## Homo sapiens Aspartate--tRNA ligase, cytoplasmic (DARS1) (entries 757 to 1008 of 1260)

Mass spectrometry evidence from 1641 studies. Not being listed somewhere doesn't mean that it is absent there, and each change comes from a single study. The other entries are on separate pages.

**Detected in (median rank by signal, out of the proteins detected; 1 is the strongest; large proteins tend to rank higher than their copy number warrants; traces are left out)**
  proximal colon — #540 of 1600 (1 study)
  gastric tumor tissue — #530 of 1500 (1 study)
  tumor-associated macrophages — #950 of 4700 (2 studies, 470 to 1400)
  lens — #410 of 880 (2 studies, 380 to 450)
  SCC-25 cells — #800 of 3300 (1 study)
  red blood cells — #390 of 800 (4 studies, 230 to 500)
  PEO1 cells — #1100 of 6300 (1 study)
  adipose-derived stem cells — #780 of 3100 (1 study)
  visceral adipose tissue — #680 of 2400 (2 studies, 580 to 780)
  distal colon — #560 of 1600 (1 study)
  tonsil — #860 of 3600 (2 studies, 600 to 1100)
  substantia nigra — #820 of 3200 (4 studies, 600 to 1200)
  breast lobules — #440 of 900 (1 study)
  type 1 skeletal muscle fibers — #630 of 1900 (1 study)
  bone marrow mesenchymal progenitor cells — #850 of 3500 (1 study)
  B cells — #780 of 2900 (3 studies, 620 to 1600)
  carotid atherosclerotic plaque — #800 of 3000 (2 studies)
  thoracic aorta — #1200 of 6800 (1 study)
  thrombus — #620 of 1800 (2 studies, 440 to 800)
  tumor interstitial fluid — #700 of 2200 (1 study)
  sonicate fluid — #770 of 2700 (1 study)
  left ventricle — #1100 of 5000 (5 studies, 730 to 1700)
  SK-MEL-239 cells — #1000 of 4700 (1 study)
  bile duct — #780 of 2800 (2 studies, 570 to 1000)
  skeletal muscle fibers — #700 of 2200 (7 studies, 170 to 1500)
  BEAS-2B cells — #750 of 2500 (3 studies, 240 to 920)
  gingival epithelial cells — #510 of 1100 (1 study)
  reticulocytes — #510 of 1200 (1 study)
  frontal cortex — #890 of 3500 (6 studies, 520 to 1000)
  HFE145 cells — #740 of 2400 (1 study)
  monocytes — #820 of 2900 (4 studies, 350 to 1200)
  C-33 A cells — #560 of 1400 (1 study)
  NUGC-4 cells — #730 of 2300 (1 study)
  BJ fibroblasts — #760 of 2500 (1 study)
  outer annulus fibrosus — #600 of 1500 (1 study)
  intervertebral disc (Homo sapiens with Mycobacterium tuberculosis) — #570 of 1400 (1 study)
  intrahepatic cholangiocarcinoma cell lines — #800 of 2700 (1 study)
  colon submucosa/wall — #850 of 3000 (1 study)
  SiHa cells — #590 of 1400 (1 study)
  amnion — #720 of 2100 (1 study)
  meninges — #820 of 2800 (2 studies, 550 to 1100)
  tubulointerstitium — #560 of 1300 (1 study)
  amniotic fluid cells — #820 of 2700 (1 study)
  heart left ventricle — #1000 of 4300 (4 studies, 480 to 1100)
  CHP-212 cells — #690 of 1900 (1 study)
  HCT-15 cells — #1200 of 5900 (2 studies, 340 to 2100)
  heart — #1000 of 4200 (3 studies, 560 to 1500)
  myotubes — #800 of 2500 (3 studies, 290 to 1200)
  urinary bladder — #880 of 3100 (2 studies, 870 to 900)
  diffuse intrinsic pontine glioma cells — #820 of 2600 (1 study)
  germinal vesicle oocytes — #1300 of 6000 (1 study)
  type 2 skeletal muscle fibers — #700 of 1900 (1 study)
  PANC-1 and stellate cell co-culture — #760 of 2200 (1 study)
  adipose tissue mast cells — #890 of 3000 (1 study)
  sensorimotor cortex — #930 of 3200 (1 study)
  intestine — #830 of 2600 (1 study)
  terminal ileum — #640 of 1500 (1 study)
  pancreatic stroma — #740 of 2000 (1 study)
  lateral ganglionic eminence — #460 of 770 (1 study)
  temporal lobe — #1000 of 3800 (1 study)
  blastocyst — #1300 of 5800 (1 study)
  middle temporal gyrus — #940 of 3200 (1 study)
  telencephalic organoids — #1300 of 5900 (1 study)
  HBLAK cells — #820 of 2400 (1 study)
  HCA2 fibroblasts — #740 of 2000 (1 study)
  gastric tumor tissue immune cells — #680 of 1600 (1 study)
  muscle-tendon tissue — #920 of 3000 (1 study)
  femoral artery — #1000 of 3600 (1 study)
  alveolar type 2 epithelial cells — #870 of 2600 (1 study)
  inner annulus fibrosus — #530 of 970 (1 study)
  pancreatic ductal adenocarcinoma cells — #660 of 1400 (1 study)
  jejunal enterocytes — #1400 of 6200 (1 study)
  VL-17A cells — #1400 of 6100 (1 study)
  lymph node — #790 of 2000 (1 study)
  gingival crevicular fluid (Homo sapiens with microbial community) — #870 of 2500 (1 study)
  placental villi (Homo sapiens with Zika virus) — #1000 of 3200 (1 study)
  bronchoalveolar lavage fluid — #1000 of 3200 (2 studies, 980 to 1000)
  medial ganglionic eminence — #490 of 760 (1 study)
  tear fluid — #930 of 2700 (6 studies, 320 to 1000)
  cerebellar white matter — #530 of 890 (1 study)
  thyroid — #790 of 1900 (3 studies, 360 to 800)
  IMR-32 cells — #1000 of 3200 (1 study)
  meningioma — #720 of 1600 (2 studies, 650 to 800)
  skin mast cells — #980 of 2900 (1 study)
  naive B cells — #780 of 1800 (1 study)
  iPSC-derived neural stem cells — #710 of 1500 (1 study)
  leukocytes — #550 of 880 (1 study)
  left ventricle myocardium — #970 of 2700 (2 studies, 770 to 1200)
  appendix — #840 of 2000 (1 study)
  motor cortex — #1000 of 3000 (1 study)
  carotid artery — #870 of 2200 (1 study)
  adrenal medulla — #920 of 2400 (1 study)
  amygdala — #780 of 1700 (1 study)
  menstrual blood-derived mesenchymal stem cells — #680 of 1300 (1 study)
  iPSC-derived neural stem cells (Homo sapiens with Dengue virus) — #730 of 1500 (1 study)
  circulating osteoprogenitor cells — #1000 of 2900 (1 study)
  placental villi — #1100 of 3200 (1 study)
  HepaRG cells — #910 of 2200 (3 studies, 580 to 1100)
  ocular surface — #780 of 1600 (1 study)
  iPSC-derived neural stem cells (Homo sapiens with Zika virus) — #750 of 1500 (1 study)
  spinal cord — #560 of 820 (1 study)
  3D intestinal model — #640 of 1100 (1 study)
  placenta — #780 of 1600 (3 studies, 430 to 1300)
  skeletal muscle — #900 of 2100 (17 studies, middle half 800 to 1000)
  alveoli — #740 of 1400 (1 study)
  temporal artery — #1300 of 4200 (1 study)
  gingiva — #760 of 1400 (1 study)
  semen — #860 of 1800 (1 study)
  aortic valve — #1300 of 3800 (1 study)
  epiretinal membrane — #690 of 1200 (1 study)
  NP/inner annulus fibrosus — #640 of 990 (1 study)
  3D intestinal model (Homo sapiens with Entamoeba histolytica) — #720 of 1200 (1 study)
  infrarenal aorta — #990 of 2300 (1 study)
  myocardium — #1100 of 2800 (1 study)
  follicular fluid — #640 of 980 (1 study)
  soleus muscle — #1400 of 4700 (2 studies, 1100 to 1800)
  dorsolateral prefrontal cortex — #1100 of 2800 (1 study)
  intracellular in epithelial cells (Pseudomonas aeruginosa with Homo sapiens) — #1400 of 4200 (1 study)
  melanoma tumor — #1100 of 2700 (1 study)
  cerebellar cortex — #810 of 1500 (1 study)
  duodenum — #720 of 1200 (1 study)
  gastric tumor stroma — #830 of 1500 (1 study)
  prefrontal cortex — #870 of 1600 (3 studies, 690 to 950)
  MO3.13 cells — #960 of 2000 (3 studies, 290 to 1300)
  differentiated SH-SY5Y cells — #810 of 1300 (1 study)
  dermal interstitial fluid — #800 of 1300 (1 study)
  surgical drain fluid — #990 of 1700 (1 study)
  occipital artery — #1600 of 4200 (1 study)
  trigeminal ganglion — #1200 of 2300 (1 study)
  anus — #1300 of 2600 (1 study)
  seminal vesicle — #1100 of 1800 (1 study)
  right ventricle myocardium — #1300 of 2600 (1 study)
  mitral valve — #1400 of 3000 (1 study)
  MDA-MB-436 cells — #1100 of 1600 (1 study)
  drain fluid — #1000 of 1500 (1 study)
  Huh-7 Lunet cells — #1400 of 2700 (1 study)
  infected red blood cells (Plasmodium falciparum with Homo sapiens) — #1200 of 1900 (1 study)
  mural thrombus — #1100 of 1700 (1 study)
  spleen — #1600 of 3200 (1 study)

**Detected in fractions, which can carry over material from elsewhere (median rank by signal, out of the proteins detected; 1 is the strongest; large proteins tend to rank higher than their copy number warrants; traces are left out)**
  HEK293T cells, microsomes — #99 of 6400 (1 study)
  MOLM-13 cells, mitochondria — #62 of 2100 (1 study)
  MIHA cells, extracellular vesicles — #81 of 1800 (1 study)
  16HBE14o- cells, extracellular vesicles — #57 of 830 (1 study)
  HEK293 cells, polysome fractions 9-10 — #110 of 2900 (1 study)
  L363 cells, cell surface — #120 of 3000 (1 study)
  fibroblasts, cytosol — #190 of 6100 (1 study)
  fibroblasts, cytosol (Homo sapiens with Murine respirovirus) — #190 of 5900 (1 study)
  DiFi cells, extracellular nanoparticles — #100 of 1300 (1 study)
  Jurkat cells, extracellular vesicles — #160 of 3100 (2 studies, 120 to 200)
  KE-37 cells, centrosomes — #160 of 3000 (1 study)
  HEK293 cells, soluble fraction — #190 of 4300 (1 study)
  substantia nigra pars compacta, neuromelanin granules — #100 of 1200 (1 study)
  IMR-90 cells, soluble fraction — #250 of 7100 (1 study)
  KOPN-8 cells, cell surface — #140 of 2100 (1 study)
  K562 cells, lysosomal insoluble fraction — #190 of 3600 (1 study)
  U937 cells, culture medium — #150 of 2100 (1 study)
  K562 cells, extracellular vesicles — #140 of 1700 (2 studies, 130 to 140)
  MDA-MB-231 cells, cytosol — #220 of 4200 (1 study)
  MHCC97L cells, extracellular vesicles — #130 of 1500 (1 study)
  T128 cells, cell surface — #180 of 2800 (1 study)
  iPSC-derived cortical neurons, insoluble fraction — #200 of 3200 (1 study)
  Huh7 cells, culture medium — #130 of 1400 (1 study)
  MOLM-14 cells, extracellular vesicles — #190 of 2800 (1 study)
  SW480 cells, extracellular vesicles — #160 of 2000 (1 study)
  ARH-77 cells, cell surface — #180 of 2500 (1 study)
  breast adipose tissue, extracellular vesicles — #180 of 2300 (1 study)
  RPMI 8226 cells, cell surface — #210 of 2900 (2 studies, 160 to 250)
  HCT116 cells, cytoplasm — #210 of 3000 (2 studies, 120 to 300)
  engineered vascular tissue, ECM-enriched extract (guanidine) — #350 of 7800 (1 study)
  lung cancer cell lines, culture medium — #250 of 4100 (1 study)
  NCI-H358 cells in decellularized lung scaffold, extracellular matrix extract (Homo sapiens with Rattus norvegicus) — #220 of 3000 (1 study)
  HEK293T cells, extracellular vesicles — #190 of 2100 (3 studies, 190 to 360)
  BEL-1 cells, cell surface — #200 of 2300 (1 study)
  brain microvascular endothelial cells, extracellular vesicles — #170 of 1500 (1 study)
  MHCCLM3 cells, extracellular vesicles — #170 of 1500 (1 study)
  HEK293 cells, cytosol — #260 of 3500 (1 study)
  colorectal cancer cell lines, culture medium — #280 of 4100 (1 study)
  cancer-associated fibroblasts, culture medium — #280 of 4100 (1 study)
  virions (Zaire ebolavirus with Homo sapiens) — #260 of 3300 (1 study)
  BxPC-3 cells, extracellular vesicles — #270 of 3600 (2 studies, 140 to 400)
  OE21 cells, culture medium — #160 of 1200 (1 study)
  HT-1197 cells, amyloid fraction — #170 of 1500 (1 study)
  LoVo cells, extracellular vesicles — #200 of 2000 (1 study)
  HEK293F cells, cytoplasm — #340 of 5700 (1 study)
  BxPC-3 cells, extracellular vesicles (Homo sapiens with Rattus norvegicus) — #140 of 960 (1 study)
  KG-1a cells, SMA-resistant membranes — #240 of 2700 (1 study)
  SK-OV-3 cells, extracellular vesicles — #160 of 1200 (1 study)
  IMR-90 cells, insoluble fraction — #410 of 7300 (1 study)
  C-33 A cells, cytoplasm — #230 of 2300 (1 study)
  brain microvessels, microvessels — #200 of 1600 (1 study)
  primary NK cells, extracellular vesicles — #210 of 1700 (1 study)
  HCT116 cells, extracellular vesicles — #220 of 1800 (1 study)
  kidney organoids, cellular fraction — #330 of 4100 (1 study)
  brain microvascular endothelial cells, extracellular vesicles (Homo sapiens with Escherichia coli) — #180 of 1200 (1 study)
  melanoma cells, 40S ribosomal subunits — #110 of 460 (1 study)
  EBV B lymphoblastoid cells, cell surface — #270 of 2700 (1 study)
  HEK293T cells, FUS droplets — #250 of 2400 (1 study)
  keratinocytes, integrin adhesion complexes — #200 of 1500 (1 study)
  BV-173 cells, cell surface — #260 of 2500 (1 study)
  retinal pigment epithelium, mitochondria-enriched fraction — #340 of 4100 (1 study)
  substantia nigra, neuromelanin granules — #220 of 1800 (1 study)
  cerebral cortex, synaptoneurosomes — #400 of 5400 (1 study)
  HEK293 cells, polysome fractions 11-20 — #260 of 2300 (1 study)
  pancreatic cancer cell lines, culture medium — #300 of 2900 (2 studies, 180 to 410)
  HT-29 cells, extracellular vesicles — #260 of 2300 (1 study)
  LNCaP cells, extracellular vesicles — #340 of 3800 (1 study)
  iPSC-derived cardiac fibroblast matrix, decellularized extracellular matrix — #420 of 5700 (1 study)
  RPE-1 cells, cell-derived extracellular matrix — #190 of 1200 (1 study)
  NGP cells, plasma membrane — #410 of 5500 (1 study)
  PLB-985 cells, extracellular vesicles (Homo sapiens with Aspergillus fumigatus) — #220 of 1500 (1 study)
  CD4+ T cells, extracellular vesicles — #180 of 1000 (1 study)
  LAPC-4 cells, extracellular vesicles — #420 of 5600 (1 study)
  SW1353 cells, ribosomes — #110 of 360 (1 study)
  SiHa cells, cytoplasm — #270 of 2200 (1 study)
  PLB-985 cells, extracellular vesicles — #220 of 1500 (1 study)
  MIA PaCa-2 cells, soluble fraction — #260 of 2000 (1 study)
  HEK293F cells, cytosol — #310 of 2900 (1 study)
  trophectoderm stem cells, nanovesicles — #260 of 2100 (1 study)
  COLO 205 cells, extracellular vesicles — #270 of 2100 (1 study)
  H1299 cells, nuclear inclusions — #340 of 3300 (1 study)
  spinal cord, synaptoneurosomes — #440 of 5500 (1 study)
  HEK293F cells, sucrose cushion pellet — #270 of 2000 (1 study)
  PC-3 cells, extracellular vesicles — #360 of 3600 (1 study)
  MEG-01 cells, secretome — #300 of 2300 (1 study)
  retina, lysis buffer extract — #410 of 4400 (1 study)
  MDA-MB-231 cells, culture medium — #320 of 2700 (3 studies, 290 to 420)
  RS4;11 cells, cell surface — #320 of 2600 (1 study)
  pancreatic ductal adenocarcinoma cells, secretome — #350 of 3100 (1 study)
  AGS cells, extracellular vesicles (Homo sapiens with Helicobacter pylori) — #250 of 1600 (1 study)
  H2228 cells, culture medium — #230 of 1300 (1 study)
  kidney organoids, extracellular matrix — #380 of 3500 (1 study)
  H522 cells, culture medium — #230 of 1300 (1 study)
  MDA-MB-468 cells, culture medium — #320 of 2400 (1 study)
  NCI-H358 tumoroids, extracellular matrix extract — #330 of 2500 (1 study)
  Caco-2 cells, extracellular vesicles — #270 of 1700 (1 study)
  MCF-7 cells, extracellular vesicles — #300 of 2100 (3 studies, 140 to 470)
  HEK293 cells, chromatin — #440 of 4500 (1 study)
  SW1573 cells, culture medium — #210 of 970 (1 study)
  pancreatic cancer cells, culture medium — #240 of 1300 (1 study)
  angular gyrus, sarkosyl-insoluble fraction — #580 of 7500 (1 study)
  vascular smooth muscle cells, extracellular vesicles — #320 of 2300 (2 studies, 200 to 450)
  foreskin fibroblasts, cytoplasm — #520 of 5900 (1 study)
  lung fibroblasts, extracellular matrix — #200 of 850 (1 study)
  HL-60 cells, nucleus — #300 of 1900 (1 study)
  glioblastoma cells, mitochondria-associated membranes — #600 of 7500 (1 study)
  BLaER1 cells, chromatin — #480 of 4800 (1 study)
  retina, RIPA buffer extract — #470 of 4600 (1 study)
  MIA PaCa-2 cells, membranes — #340 of 2300 (1 study)
  HBEC34-KT cells, culture medium — #500 of 5000 (1 study)
  engineered vascular tissue, soluble extract — #640 of 8100 (1 study)
  AMO-1 cells, cell surface — #360 of 2600 (3 studies, 160 to 680)
  HIPEC cells, extracellular vesicles (Homo sapiens with Human betaherpesvirus 5) — #340 of 2300 (1 study)